== Oryza sativa Os09g0568900 – F1F0-ATPase inhibitor protein [A3C1N9] ==

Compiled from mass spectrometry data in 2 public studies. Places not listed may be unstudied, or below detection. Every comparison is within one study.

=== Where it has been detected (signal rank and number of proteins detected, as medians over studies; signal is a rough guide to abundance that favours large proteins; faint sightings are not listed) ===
* seed  rank 2100 of 6000 (1 study)
* leaf  rank 3400 of 7700 (2 studies, 2400 to 4500)

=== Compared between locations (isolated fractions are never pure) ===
* Oryza sativa; seed vs leaf: 2.7× higher (n=3)